Equus caballus V-type proton ATPase subunit H (ATP6V1H)

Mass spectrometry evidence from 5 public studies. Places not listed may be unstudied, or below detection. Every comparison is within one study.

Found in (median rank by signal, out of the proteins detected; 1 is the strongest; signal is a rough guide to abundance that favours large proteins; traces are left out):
- yolk sac fluid: no. 380 of 660 (1 study)
- myofibroblasts: no. 1400 of 3200 (1 study)
- right atrium: no. 1700 of 4800 (1 study)
- right ventricle: no. 1700 of 4600 (1 study)
- left ventricle: no. 1900 of 4500 (1 study)
- left atrium: no. 1900 of 4500 (1 study)
- articular cartilage: no. 1900 of 3000 (1 study)
- deep digital flexor tendon: no. 2300 of 3900 (1 study)
- common digital extensor tendon: no. 2400 of 3800 (1 study)
- superficial digital flexor tendon: no. 2700 of 4600 (1 study)